mdlA – Multidrug resistance-like ATP-binding protein MdlA in Escherichia coli

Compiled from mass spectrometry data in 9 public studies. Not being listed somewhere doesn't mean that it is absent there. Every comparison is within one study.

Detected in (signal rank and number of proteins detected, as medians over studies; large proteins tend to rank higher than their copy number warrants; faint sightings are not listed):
- cultured cells; no. 1400 of 2100 (4 studies, 1300 to 1700)

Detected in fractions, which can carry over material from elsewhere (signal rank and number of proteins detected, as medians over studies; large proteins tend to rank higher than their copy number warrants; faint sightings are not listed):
- cultured cells, membrane vesicles, gradient fraction 4; no. 300 of 2000 (1 study)
- cultured cells, membrane vesicles, gradient fraction 5; no. 340 of 2000 (1 study)
- cultured cells, membrane vesicles, gradient fraction 3; no. 320 of 1600 (1 study)
- cultured cells, membrane vesicles, gradient fraction 2; no. 220 of 760 (1 study)
- cultured cells, membrane vesicles, gradient fraction 6; no. 440 of 2000 (1 study)
- cultured cells, membranes; no. 510 of 2000 (1 study)
- cultured cells, membrane vesicles, gradient fraction 7; no. 580 of 2000 (1 study)
- cultured cells, protein aggregates; no. 660 of 2400 (1 study)

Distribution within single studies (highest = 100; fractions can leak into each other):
- fractions of cultured cells: membrane vesicles, gradient fraction 4 100, membrane vesicles, gradient fraction 3 85, membrane vesicles, gradient fraction 5 83, membrane vesicles, gradient fraction 2 61, down to membrane vesicles, gradient fraction 8 29

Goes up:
- fur ryhB double deletion vs wild type, aerobic growth, in uropathogenic Escherichia coli CFT073 cells grown in MOPS glucose minimal medium: 1.6× (n=3)
- nitroxoline-resistant mutant M1 vs wild type, in Escherichia coli ATCC 25922 grown to early stationary phase in Mueller-Hinton broth: 1.8× (n=4)
- nitroxoline-resistant mutant M7 vs wild type, in Escherichia coli ATCC 25922 grown to early stationary phase in Mueller-Hinton broth: 1.5× (n=4)
- nitroxoline-resistant mutant M10 vs wild type, in Escherichia coli ATCC 25922 grown to early stationary phase in Mueller-Hinton broth: 3.2× (n=4)
- tolC ybjP double deletion vs wild type, exponential phase, in Escherichia coli BW25113 cells grown in Mueller Hinton broth, exponential phase: 1.6× (n=3)